Chlamydomonas reinhardtii RIB72, Protofilament ribbon protein of flagellar microtubules___(1 of 2) PTHR12086:SF9 - EF-HAND DOMAIN-CONTAINING PROTEIN 1

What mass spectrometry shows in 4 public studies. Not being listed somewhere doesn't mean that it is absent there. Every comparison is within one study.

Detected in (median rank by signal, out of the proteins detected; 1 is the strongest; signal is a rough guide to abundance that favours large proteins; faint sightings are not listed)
  cultured cells; rank 1100 of 2900 (4 studies, 760 to 1100)

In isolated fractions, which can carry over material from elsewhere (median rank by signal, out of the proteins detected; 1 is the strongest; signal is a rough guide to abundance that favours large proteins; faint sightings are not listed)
  cilia; rank 13 of 940 (1 study)

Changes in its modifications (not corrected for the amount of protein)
  T70 phosphorylation (CHLRE_02g091700v5): Chlamydomonas reinhardtii cells grown photoautotrophically in TP medium (strains CC-124, CC-125 and CC-4375 IFT46::YFP) | high light for 24 h vs normal light | 3.3-fold higher (n=12)